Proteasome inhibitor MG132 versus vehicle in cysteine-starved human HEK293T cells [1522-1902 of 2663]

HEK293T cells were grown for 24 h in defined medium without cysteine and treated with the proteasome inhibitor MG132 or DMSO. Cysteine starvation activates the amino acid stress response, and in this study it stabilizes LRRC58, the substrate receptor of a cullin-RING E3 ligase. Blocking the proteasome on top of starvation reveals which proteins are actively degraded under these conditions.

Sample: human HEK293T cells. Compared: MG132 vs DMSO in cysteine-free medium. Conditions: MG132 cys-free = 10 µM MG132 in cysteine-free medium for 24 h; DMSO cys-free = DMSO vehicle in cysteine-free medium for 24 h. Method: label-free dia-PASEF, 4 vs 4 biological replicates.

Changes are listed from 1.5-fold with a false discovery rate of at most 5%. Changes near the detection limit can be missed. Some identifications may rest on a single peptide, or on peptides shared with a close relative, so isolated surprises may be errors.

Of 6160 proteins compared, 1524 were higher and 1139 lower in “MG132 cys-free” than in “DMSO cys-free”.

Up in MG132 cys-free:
gene,description,fold,consistent replicates
FBXO22,F-box only protein 22,2.1-fold,4/4
ZNF746,Zinc finger protein 746,2.1-fold,4/4
MYNN,Myoneurin,2.1-fold,4/4
MINDY3,Ubiquitin carboxyl-terminal hydrolase MINDY-3,2.1-fold,4/4
MYDGF,Myeloid-derived growth factor,2.1-fold,4/4
TMX2,Thioredoxin-related transmembrane protein 2,2.1-fold,4/4
PRPSAP1,Phosphoribosyl pyrophosphate synthase-associated protein 1,2.1-fold,4/4
ZNF275,Zinc finger protein 275,2.1-fold,4/4
CHID1,Chitinase domain-containing protein 1,2.1-fold,4/4
RPS3,Small ribosomal subunit protein uS3,2.1-fold,4/4
LAMC1,Laminin subunit gamma-1,2.1-fold,4/4
FLAD1,FAD synthase,2.1-fold,4/4
PIP5K1A,Phosphatidylinositol 4-phosphate 5-kinase type-1 alpha,2-fold,4/4
UBXN2A,UBX domain-containing protein 2A,2-fold,4/4
NAPA,Alpha-soluble NSF attachment protein,2-fold,4/4
TRAP1,"Heat shock protein 75 kDa, mitochondrial",2-fold,4/4
EMG1,Ribosomal RNA small subunit methyltransferase NEP1,2-fold,4/4
ISYNA1,Inositol-3-phosphate synthase 1,2-fold,4/4
SLC35F6,Solute carrier family 35 member F6,2-fold,4/4
ACOT7,Cytosolic acyl coenzyme A thioester hydrolase,2-fold,4/4
PSMB1,Proteasome subunit beta type-1,2-fold,4/4
COPS2,COP9 signalosome complex subunit 2,2-fold,4/4
RPL18,Large ribosomal subunit protein eL18,2-fold,4/4
MCMBP,Mini-chromosome maintenance complex-binding protein,2-fold,4/4
SELENOI,Ethanolaminephosphotransferase 1,2-fold,4/4
RPS9,Small ribosomal subunit protein uS4,2-fold,4/4
BRI3BP,BRI3-binding protein,2-fold,4/4
CENPF,Centromere protein F,2-fold,4/4
DERL1,Derlin-1,2-fold,4/4
ADSL,Adenylosuccinate lyase,2-fold,4/4
PSEN1,Presenilin-1,2-fold,4/4
ATAD2,ATPase family AAA domain-containing protein 2,2-fold,4/4
IFT25,Intraflagellar transport protein 25 homolog,2-fold,4/4
MZT2A,Mitotic-spindle organizing protein 2A,2-fold,4/4
RRP36,Ribosomal RNA processing protein 36 homolog,2-fold,4/4
CCDC47,PAT complex subunit CCDC47,2-fold,4/4
DNM2,Dynamin-2,2-fold,4/4
FAM234B,Protein FAM234B,2-fold,4/4
NPLOC4,Nuclear protein localization protein 4 homolog,2-fold,4/4
GFUS,GDP-L-fucose synthase,2-fold,4/4
TBCD,Tubulin-specific chaperone D,2-fold,4/4
PSMA6,Proteasome subunit alpha type-6,2-fold,4/4
PFKL,"ATP-dependent 6-phosphofructokinase, liver type",2-fold,4/4
PFKP,"ATP-dependent 6-phosphofructokinase, platelet type",2-fold,4/4
TSNAX,Translin-associated protein X,2-fold,4/4
RFC3,Replication factor C subunit 3,2-fold,4/4
RPS7,Small ribosomal subunit protein eS7,2-fold,4/4
TAF6L,TAF6-like RNA polymerase II p300/CBP-associated factor-associated factor 65 kDa subunit 6L,2-fold,4/4
UBE2M,NEDD8-conjugating enzyme Ubc12,2-fold,4/4
PDRG1,p53 and DNA damage-regulated protein 1,2-fold,4/4
CIR1,Corepressor interacting with RBPJ 1,2-fold,4/4
TFRC,Transferrin receptor protein 1,2-fold,4/4
NSF,Vesicle-fusing ATPase,2-fold,4/4
DARS2,"Aspartate--tRNA ligase, mitochondrial",2-fold,4/4
PPP2R1A,Serine/threonine-protein phosphatase 2A 65 kDa regulatory subunit A alpha isoform,2-fold,4/4
GSR,"Glutathione reductase, mitochondrial",2-fold,4/4
ERI3,ERI1 exoribonuclease 3,2-fold,4/4
TKT,Transketolase,2-fold,4/4
GMNN,Geminin,2-fold,4/4
AKR1E2,"1,5-anhydro-D-fructose reductase",2-fold,3/3
PDCD10,Programmed cell death protein 10,2-fold,4/4
KLF4,Krueppel-like factor 4,2-fold,2/2
DYNLT1,Dynein light chain Tctex-type 1,2-fold,4/4
GSTM2,Glutathione S-transferase Mu 2,2-fold,4/4
RPL14,Large ribosomal subunit protein eL14,2-fold,4/4
PANK4,4'-phosphopantetheine phosphatase,2-fold,4/4
AASDHPPT,L-aminoadipate-semialdehyde dehydrogenase-phosphopantetheinyl transferase,2-fold,4/4
NUP37,Nucleoporin Nup37,2-fold,4/4
THOC6,THO complex subunit 6,2-fold,4/4
RPL22L1,Ribosomal protein eL22-like,2-fold,4/4
PRAF2,PRA1 family protein 2,2-fold,4/4
GPX1,Glutathione peroxidase 1,2-fold,4/4
TUBA4A,Tubulin alpha-4A chain,2-fold,4/4
TM9SF2,Transmembrane 9 superfamily member 2,2-fold,4/4
DNM1L,Dynamin-1-like protein,2-fold,4/4
SLC2A1,"Solute carrier family 2, facilitated glucose transporter member 1",2-fold,4/4
SPRYD3,SPRY domain-containing protein 3,2-fold,4/4
AMOTL1,Angiomotin-like protein 1,2-fold,4/4
CCSAP,"Centriole, cilia and spindle-associated protein",2-fold,4/4
UBE2V1,Ubiquitin-conjugating enzyme E2 variant 1,2-fold,4/4
SMARCD1,SWI/SNF-related matrix-associated actin-dependent regulator of chromatin subfamily D member 1,2-fold,4/4
CCDC34,Coiled-coil domain-containing protein 34,2-fold,4/4
EIF3CL,Eukaryotic translation initiation factor 3 subunit C-like protein,2-fold,4/4
EAF2,ELL-associated factor 2,2-fold,4/4
AP2M1,AP-2 complex subunit mu,2-fold,4/4
ODF2,Outer dense fiber protein 2,2-fold,4/4
ZSCAN25,Zinc finger and SCAN domain-containing protein 25,2-fold,4/4
DCAF15,DDB1- and CUL4-associated factor 15,2-fold,4/4
DPH1,2-(3-amino-3-carboxypropyl)histidine synthase subunit 1,2-fold,4/4
CHMP6,Charged multivesicular body protein 6,2-fold,4/4
CSNK2A2,Casein kinase II subunit alpha',2-fold,4/4
TMED9,Transmembrane emp24 domain-containing protein 9,2-fold,4/4
ACTBL2,Beta-actin-like protein 2,2-fold,4/4
MACROH2A1,Core histone macro-H2A.1,2-fold,4/4
RANGAP1,Ran GTPase-activating protein 1,2-fold,4/4
UBE2G2,Ubiquitin-conjugating enzyme E2 G2,2-fold,4/4
PGM3,Phosphoacetylglucosamine mutase,2-fold,4/4
DDX11L8,Putative ATP-dependent DNA helicase DDX11-like protein 8,2-fold,4/4
DYNLT3,Dynein light chain Tctex-type 3,2-fold,4/4
PANK2,"Pantothenate kinase 2, mitochondrial",2-fold,4/4
CENPQ,Centromere protein Q,2-fold,4/4
NCAPG2,Condensin-2 complex subunit G2,2-fold,4/4
NDUFA10,"NADH dehydrogenase [ubiquinone] 1 alpha subcomplex subunit 10, mitochondrial",2-fold,4/4
CMBL,Carboxymethylenebutenolidase homolog,2-fold,4/4
GAN,Gigaxonin,2-fold,4/4
NCLN,BOS complex subunit NCLN,2-fold,4/4
TESC,Calcineurin B homologous protein 3,1.9-fold,4/4
RNASEH2A,Ribonuclease H2 subunit A,1.9-fold,4/4
PSMA3,Proteasome subunit alpha type-3,1.9-fold,4/4
PDCL,Phosducin-like protein,1.9-fold,4/4
PSMA2,Proteasome subunit alpha type-2,1.9-fold,4/4
NCDN,Neurochondrin,1.9-fold,4/4
POP7,Ribonuclease P protein subunit p20,1.9-fold,4/4
C5orf22,UPF0489 protein C5orf22,1.9-fold,4/4
RPS5,Small ribosomal subunit protein uS7,1.9-fold,4/4
CNOT1,CCR4-NOT transcription complex subunit 1,1.9-fold,4/4
ACTR2,Actin-related protein 2,1.9-fold,4/4
PPP1CC,Serine/threonine-protein phosphatase PP1-gamma catalytic subunit,1.9-fold,4/4
PLD3,5'-3' exonuclease PLD3,1.9-fold,4/4
CLUH,Clustered mitochondria protein homolog,1.9-fold,4/4
NECTIN2,Nectin-2,1.9-fold,4/4
ZNF580,Zinc finger protein 580,1.9-fold,4/4
ATP6V1F,V-type proton ATPase subunit F,1.9-fold,4/4
ZNF460,Zinc finger protein 460,1.9-fold,4/4
SLC5A6,Sodium-dependent multivitamin transporter,1.9-fold,4/4
FARSB,Phenylalanine--tRNA ligase beta subunit,1.9-fold,4/4
HOXA9,Homeobox protein Hox-A9,1.9-fold,4/4
RUVBL1,RuvB-like 1,1.9-fold,4/4
HK2,Hexokinase-2,1.9-fold,4/4
IPO5,Importin-5,1.9-fold,4/4
BZW2,eIF5-mimic protein 1,1.9-fold,4/4
PSMD3,26S proteasome non-ATPase regulatory subunit 3,1.9-fold,4/4
WDR54,WD repeat-containing protein 54,1.9-fold,4/4
SLC25A4,ADP/ATP translocase 1,1.9-fold,4/4
SRM,Spermidine synthase,1.9-fold,4/4
VHL,von Hippel-Lindau disease tumor suppressor,1.9-fold,4/4
PDCD6,Programmed cell death protein 6,1.9-fold,4/4
UGGT1,UDP-glucose:glycoprotein glucosyltransferase 1,1.9-fold,4/4
TMX1,Thioredoxin-related transmembrane protein 1,1.9-fold,4/4
SEC62,Translocation protein SEC62,1.9-fold,4/4
ZNF503,Zinc finger protein 503,1.9-fold,4/4
GOT2,"Aspartate aminotransferase, mitochondrial",1.9-fold,4/4
COMMD9,COMM domain-containing protein 9,1.9-fold,4/4
LARP1B,La-related protein 1B,1.9-fold,4/4
WDR12,Ribosome biogenesis protein WDR12,1.9-fold,4/4
CACYBP,Calcyclin-binding protein,1.9-fold,4/4
NCBP2,Nuclear cap-binding protein subunit 2,1.9-fold,4/4
ZNF593,Zinc finger protein 593,1.9-fold,4/4
GTF3C1,General transcription factor 3C polypeptide 1,1.9-fold,4/4
PREPL,Prolyl endopeptidase-like,1.9-fold,4/4
ALDH3A2,Aldehyde dehydrogenase family 3 member A2,1.9-fold,4/4
PITPNB,Phosphatidylinositol transfer protein beta isoform,1.9-fold,4/4
YWHAH,14-3-3 protein eta,1.9-fold,4/4
WDR5,WD repeat-containing protein 5,1.9-fold,4/4
HSPB1,Heat shock protein beta-1,1.9-fold,4/4
GDI2,Rab GDP dissociation inhibitor beta,1.9-fold,4/4
NIP7,60S ribosome subunit biogenesis protein NIP7 homolog,1.9-fold,4/4
LRPPRC,"Leucine-rich PPR motif-containing protein, mitochondrial",1.9-fold,4/4
CENPU,Centromere protein U,1.9-fold,4/4
VPS28,Vacuolar protein sorting-associated protein 28 homolog,1.9-fold,4/4
PSMD6,26S proteasome non-ATPase regulatory subunit 6,1.9-fold,4/4
HADH,"Hydroxyacyl-coenzyme A dehydrogenase, mitochondrial",1.9-fold,4/4
FSCN1,Fascin,1.9-fold,4/4
IPO9,Importin-9,1.9-fold,4/4
BIRC5,Baculoviral IAP repeat-containing protein 5,1.9-fold,4/4
NAA20,N-alpha-acetyltransferase 20,1.9-fold,4/4
SEC23A,Protein transport protein Sec23A,1.9-fold,4/4
PEF1,Peflin,1.9-fold,4/4
PDE6D,"Retinal rod rhodopsin-sensitive cGMP 3',5'-cyclic phosphodiesterase subunit delta",1.9-fold,4/4
NDUFA13,NADH dehydrogenase [ubiquinone] 1 alpha subcomplex subunit 13,1.9-fold,4/4
TPRN,Taperin,1.9-fold,4/4
ADISSP,Adipose-secreted signaling protein,1.9-fold,4/4
ASF1B,Histone chaperone ASF1B,1.9-fold,4/4
ECPAS,Proteasome adapter and scaffold protein ECM29,1.9-fold,4/4
CREBZF,CREB/ATF bZIP transcription factor,1.9-fold,4/4
MOB4,MOB-like protein phocein,1.9-fold,4/4
COL6A2,Collagen alpha-2(VI) chain,1.9-fold,4/4
SFT2D2,Vesicle transport protein SFT2B,1.9-fold,4/4
MED17,Mediator of RNA polymerase II transcription subunit 17,1.9-fold,4/4
OGA,Protein O-GlcNAcase,1.9-fold,4/4
TSG101,Tumor susceptibility gene 101 protein,1.9-fold,4/4
PVR,Poliovirus receptor,1.9-fold,4/4
DDX39A,ATP-dependent RNA helicase DDX39A,1.9-fold,4/4
UBE4A,Ubiquitin conjugation factor E4 A,1.9-fold,4/4
RPS20,Small ribosomal subunit protein uS10,1.9-fold,4/4
EMC2,ER membrane protein complex subunit 2,1.9-fold,4/4
ATP6V0A1,V-type proton ATPase 116 kDa subunit a 1,1.9-fold,4/4
TIAL1,Nucleolysin TIAR,1.9-fold,4/4
SCFD1,Sec1 family domain-containing protein 1,1.9-fold,4/4
UBA6,Ubiquitin-like modifier-activating enzyme 6,1.9-fold,4/4
UBA1,Ubiquitin-like modifier-activating enzyme 1,1.9-fold,4/4

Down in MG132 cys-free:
gene,description,fold,consistent replicates
EDARADD,Ectodysplasin-A receptor-associated adapter protein,1.7-fold,4/4
SLX4IP,Protein SLX4IP,1.7-fold,4/4
MAGI1,"Membrane-associated guanylate kinase, WW and PDZ domain-containing protein 1",1.7-fold,4/4
MYL6B,Myosin light chain 6B,1.7-fold,4/4
GEMIN7,Gem-associated protein 7,1.7-fold,4/4
ZNF579,Zinc finger protein 579,1.7-fold,4/4
ZNF652,Zinc finger protein 652,1.7-fold,3/3
PLEKHG2,Pleckstrin homology domain-containing family G member 2,1.7-fold,4/4
RAB3IP,Rab-3A-interacting protein,1.7-fold,3/3
ZNF609,Zinc finger protein 609,1.7-fold,4/4
INIP,SOSS complex subunit C,1.7-fold,4/4
CCDC92,Coiled-coil domain-containing protein 92,1.7-fold,4/4
MANF,Mesencephalic astrocyte-derived neurotrophic factor,1.7-fold,4/4
DAG1,Dystroglycan 1,1.7-fold,4/4
ZNF362,Zinc finger protein 362,1.7-fold,4/4
SDF4,45 kDa calcium-binding protein,1.7-fold,4/4
SRSF12,Serine/arginine-rich splicing factor 12,1.7-fold,4/4
UTP25,U3 small nucleolar RNA-associated protein 25 homolog,1.7-fold,4/4
KIAA1191,Putative monooxygenase p33MONOX,1.7-fold,4/4
PTMS,Parathymosin,1.7-fold,4/4
GCFC2,Intron Large complex component GCFC2,1.7-fold,4/4
TPI1,Triosephosphate isomerase,1.7-fold,4/4
PABPN1,Polyadenylate-binding protein 2,1.7-fold,4/4
SS18,Protein SSXT,1.7-fold,4/4
RNF220,E3 ubiquitin-protein ligase RNF220,1.7-fold,4/4
POLR2I,DNA-directed RNA polymerase II subunit RPB9,1.7-fold,4/4
TBCA,Tubulin-specific chaperone A,1.7-fold,4/4
CNPY2,Protein canopy homolog 2,1.7-fold,4/4
PPP6R3,Serine/threonine-protein phosphatase 6 regulatory subunit 3,1.7-fold,4/4
SRSF7,Serine/arginine-rich splicing factor 7,1.7-fold,4/4
MNT,Max-binding protein MNT,1.7-fold,4/4
RPS21,Small ribosomal subunit protein eS21,1.7-fold,4/4
RBM6,RNA-binding protein 6,1.7-fold,4/4
ZNF830,Zinc finger protein 830,1.7-fold,4/4
PLEKHA5,Pleckstrin homology domain-containing family A member 5,1.7-fold,4/4
ABLIM1,Actin-binding LIM protein 1,1.7-fold,4/4
CREB5,Cyclic AMP-responsive element-binding protein 5,1.7-fold,4/4
INSR,Insulin receptor,1.7-fold,4/4
MRPL55,Large ribosomal subunit protein mL55,1.7-fold,4/4
ZNF184,Zinc finger protein 184,1.7-fold,4/4
BANF1,Barrier-to-autointegration factor,1.7-fold,4/4
MSH3,DNA mismatch repair protein Msh3,1.7-fold,4/4
PDS5B,Sister chromatid cohesion protein PDS5 homolog B,1.7-fold,4/4
PRR14,Proline-rich protein 14,1.7-fold,4/4
COA7,Cytochrome c oxidase assembly factor 7,1.7-fold,4/4
LSM8,U6 snRNA-associated Sm-like protein LSm8,1.7-fold,4/4
SPATA2,Spermatogenesis-associated protein 2,1.7-fold,3/3
HEXIM1,Protein HEXIM1,1.7-fold,4/4
BICRA,BRD4-interacting chromatin-remodeling complex-associated protein,1.7-fold,4/4
DCP1B,mRNA-decapping enzyme 1B,1.7-fold,4/4
RPE,Ribulose-phosphate 3-epimerase,1.7-fold,4/4
MRPL14,Large ribosomal subunit protein uL14m,1.7-fold,4/4
PDS5A,Sister chromatid cohesion protein PDS5 homolog A,1.7-fold,4/4
PALM3,Paralemmin-3,1.7-fold,4/4
TRIM71,E3 ubiquitin-protein ligase TRIM71,1.7-fold,4/4
MXRA7,Matrix-remodeling-associated protein 7,1.7-fold,4/4
EVI5,Ecotropic viral integration site 5 protein homolog,1.7-fold,4/4
SIPA1L1,Signal-induced proliferation-associated 1-like protein 1,1.7-fold,4/4
PEX19,Peroxisomal biogenesis factor 19,1.7-fold,4/4
FAM168B,Myelin-associated neurite-outgrowth inhibitor,1.7-fold,4/4
RBX1,E3 ubiquitin-protein ligase RBX1,1.7-fold,4/4
CSTF2,Cleavage stimulation factor subunit 2,1.7-fold,4/4
APOO,MICOS complex subunit MIC26,1.7-fold,4/4
SRSF10,Serine/arginine-rich splicing factor 10,1.7-fold,4/4
TMA7B/TMA7,Translation machinery-associated protein 7B,1.7-fold,4/4
CHMP4B,Charged multivesicular body protein 4b,1.7-fold,4/4
MSI2,RNA-binding protein Musashi homolog 2,1.7-fold,4/4
SIX5,Homeobox protein SIX5,1.7-fold,4/4
RTN1,Reticulon-1,1.7-fold,4/4
PPM1G,Protein phosphatase 1G,1.7-fold,4/4
SH3PXD2B,SH3 and PX domain-containing protein 2B,1.7-fold,4/4
HYPK,Huntingtin-interacting protein K,1.7-fold,4/4
SSBP4,Single-stranded DNA-binding protein 4,1.7-fold,4/4
JPT2,Jupiter microtubule associated homolog 2,1.7-fold,4/4
NAV1,Neuron navigator 1,1.7-fold,4/4
FAM53B,Protein FAM53B,1.7-fold,4/4
LRIG1,Leucine-rich repeats and immunoglobulin-like domains protein 1,1.7-fold,4/4
TRIP10,Cdc42-interacting protein 4,1.7-fold,4/4
AK9,Adenylate kinase 9,1.7-fold,4/4
YY1,Transcriptional repressor protein YY1,1.7-fold,4/4
PAXX,Protein PAXX,1.7-fold,4/4
TCEA1,Transcription elongation factor A protein 1,1.7-fold,4/4
SNCB,Beta-synuclein,1.7-fold,4/4
GPALPP1,GPALPP motifs-containing protein 1,1.6-fold,4/4
DLD,"Dihydrolipoyl dehydrogenase, mitochondrial",1.6-fold,4/4
WDR70,WD repeat-containing protein 70,1.6-fold,4/4
NEK3,Serine/threonine-protein kinase Nek3,1.6-fold,4/4
SYNJ1,Synaptojanin-1,1.6-fold,4/4
UCHL3,Ubiquitin carboxyl-terminal hydrolase isozyme L3,1.6-fold,4/4
ZMYND8,MYND-type zinc finger-containing chromatin reader ZMYND8,1.6-fold,4/4
DR1,Protein Dr1,1.6-fold,4/4
KAZN,Kazrin,1.6-fold,4/4
WDR33,pre-mRNA 3' end processing protein WDR33,1.6-fold,4/4
DSG2,Desmoglein-2,1.6-fold,4/4
SNRPC,U1 small nuclear ribonucleoprotein C,1.6-fold,4/4
SHTN1,Shootin-1,1.6-fold,4/4
BMP2K,BMP-2-inducible protein kinase,1.6-fold,4/4
ZNF268,Zinc finger protein 268,1.6-fold,4/4
TANC2,Protein TANC2,1.6-fold,4/4
PROCR,Endothelial protein C receptor,1.6-fold,4/4
ZNF280C,Zinc finger protein 280C,1.6-fold,4/4
POLR3G,DNA-directed RNA polymerase III subunit RPC7,1.6-fold,4/4
SCAF4,SR-related and CTD-associated factor 4,1.6-fold,4/4
ZBTB14,Zinc finger and BTB domain-containing protein 14,1.6-fold,2/2
NHSL2,NHS-like protein 2,1.6-fold,4/4
ASAP1,"Arf-GAP with SH3 domain, ANK repeat and PH domain-containing protein 1",1.6-fold,4/4
RNF10,E3 ubiquitin-protein ligase RNF10,1.6-fold,4/4
PELP1,"Proline-, glutamic acid- and leucine-rich protein 1",1.6-fold,4/4
DVL2,Segment polarity protein dishevelled homolog DVL-2,1.6-fold,4/4
TPM3,Tropomyosin alpha-3 chain,1.6-fold,4/4
ACIN1,Apoptotic chromatin condensation inducer in the nucleus,1.6-fold,4/4
RIPK2,Receptor-interacting serine/threonine-protein kinase 2,1.6-fold,4/4
ARSA,Arylsulfatase A,1.6-fold,4/4
SNCG,Gamma-synuclein,1.6-fold,4/4
MAPK8IP3,C-Jun-amino-terminal kinase-interacting protein 3,1.6-fold,4/4
RRP1B,Ribosomal RNA processing protein 1 homolog B,1.6-fold,4/4
HMGN4,High mobility group nucleosome-binding domain-containing protein 4,1.6-fold,4/4
HCLS1,Hematopoietic lineage cell-specific protein,1.6-fold,4/4
PIN1,Peptidyl-prolyl cis-trans isomerase NIMA-interacting 1,1.6-fold,4/4
KLRG2,Killer cell lectin-like receptor subfamily G member 2,1.6-fold,4/4
WNK3,Serine/threonine-protein kinase WNK3,1.6-fold,4/4
PPIF,"Peptidyl-prolyl cis-trans isomerase F, mitochondrial",1.6-fold,4/4
FABP6,Gastrotropin,1.6-fold,3/3
SMAP,Small acidic protein,1.6-fold,4/4
COLEC12,Collectin-12,1.6-fold,4/4
WDHD1,WD repeat and HMG-box DNA-binding protein 1,1.6-fold,4/4
ISCA2,"Iron-sulfur cluster assembly 2 homolog, mitochondrial",1.6-fold,4/4
MBNL1,Muscleblind-like protein 1,1.6-fold,4/4
YAP1,Transcriptional coactivator YAP1,1.6-fold,4/4
SRSF4,Serine/arginine-rich splicing factor 4,1.6-fold,4/4
EME1,Structure-specific endonuclease subunit EME1,1.6-fold,4/4
RAD23A,UV excision repair protein RAD23 homolog A,1.6-fold,4/4
SRSF8,Serine/arginine-rich splicing factor 8,1.6-fold,4/4
BCLAF1,Bcl-2-associated transcription factor 1,1.6-fold,4/4
RFC1,Replication factor C subunit 1,1.6-fold,4/4
SRSF6,Serine/arginine-rich splicing factor 6,1.6-fold,4/4
RICTOR,Rapamycin-insensitive companion of mTOR,1.6-fold,3/3
ARID2,AT-rich interactive domain-containing protein 2,1.6-fold,4/4
RAPH1,Ras-associated and pleckstrin homology domains-containing protein 1,1.6-fold,4/4
C9orf78,Splicing factor C9orf78,1.6-fold,4/4
PTPRJ,Receptor-type tyrosine-protein phosphatase eta,1.6-fold,4/4
PDLIM3,PDZ and LIM domain protein 3,1.6-fold,4/4
RPLP2,Large ribosomal subunit protein P2,1.6-fold,4/4
ADA,Adenosine deaminase,1.6-fold,4/4
LIMA1,LIM domain and actin-binding protein 1,1.6-fold,4/4
HOXB9,Homeobox protein Hox-B9,1.6-fold,4/4
TNRC6C,Trinucleotide repeat-containing gene 6C protein,1.6-fold,4/4
ARFGAP2,ADP-ribosylation factor GTPase-activating protein 2,1.6-fold,4/4
FXN,"Frataxin, mitochondrial",1.6-fold,4/4
ENSA,Alpha-endosulfine,1.6-fold,4/4
FKBPL,FK506-binding protein-like,1.6-fold,4/4
RUFY2,RUN and FYVE domain-containing protein 2,1.6-fold,3/3
RABEP2,Rab GTPase-binding effector protein 2,1.6-fold,4/4
SRBD1,S1 RNA-binding domain-containing protein 1,1.6-fold,4/4
PTBP2,Polypyrimidine tract-binding protein 2,1.6-fold,4/4
CEP250,Centrosome-associated protein CEP250,1.6-fold,4/4
CMC2,COX assembly mitochondrial protein 2 homolog,1.6-fold,4/4
SECISBP2,Selenocysteine insertion sequence-binding protein 2,1.6-fold,4/4
SDHAF2,"Succinate dehydrogenase assembly factor 2, mitochondrial",1.6-fold,4/4
IGSF8,Immunoglobulin superfamily member 8,1.6-fold,4/4
COQ9,"Ubiquinone biosynthesis protein COQ9, mitochondrial",1.6-fold,3/3
CARMIL2,"Capping protein, Arp2/3 and myosin-I linker protein 2",1.6-fold,4/4
GTF2A1,Transcription initiation factor IIA subunit 1,1.6-fold,4/4
UBAP2,Ubiquitin-associated protein 2,1.6-fold,4/4
CRACD,Capping protein-inhibiting regulator of actin dynamics,1.6-fold,4/4
RABEP1,Rab GTPase-binding effector protein 1,1.6-fold,4/4
SMG6,Telomerase-binding protein EST1A,1.6-fold,4/4
TNIP1,TNFAIP3-interacting protein 1,1.6-fold,4/4
SREK1,Splicing regulatory glutamine/lysine-rich protein 1,1.6-fold,4/4
BORCS6,BLOC-1-related complex subunit 6,1.6-fold,4/4
NOP14,Nucleolar protein 14,1.6-fold,4/4
RPS6KC1,Ribosomal protein S6 kinase delta-1,1.6-fold,4/4
CCDC122,Coiled-coil domain-containing protein 122,1.6-fold,4/4
LEMD2,LEM domain-containing protein 2,1.6-fold,4/4
SIPA1L3,Signal-induced proliferation-associated 1-like protein 3,1.6-fold,4/4
RBMXL1,"RNA binding motif protein, X-linked-like-1",1.6-fold,4/4
NAP1L1,Nucleosome assembly protein 1-like 1,1.6-fold,4/4
DTNA,Dystrobrevin alpha,1.6-fold,4/4
LRFN1,Leucine-rich repeat and fibronectin type III domain-containing protein 1,1.6-fold,4/4
TACC2,Transforming acidic coiled-coil-containing protein 2,1.6-fold,4/4
FDX2,"Ferredoxin-2, mitochondrial",1.6-fold,4/4
MDC1,Mediator of DNA damage checkpoint protein 1,1.6-fold,4/4
DNLZ,DNL-type zinc finger protein,1.6-fold,4/4
GIGYF1,GRB10-interacting GYF protein 1,1.6-fold,4/4
JPH1,Junctophilin-1,1.6-fold,4/4
PTCD3,Small ribosomal subunit protein mS39,1.6-fold,4/4
ZC3H11A,Zinc finger CCCH domain-containing protein 11A,1.6-fold,4/4
DOK1,Docking protein 1,1.6-fold,4/4
OXSR1,Serine/threonine-protein kinase OSR1,1.6-fold,4/4
FAU,Ubiquitin-like FUBI-ribosomal protein eS30 fusion protein,1.6-fold,4/4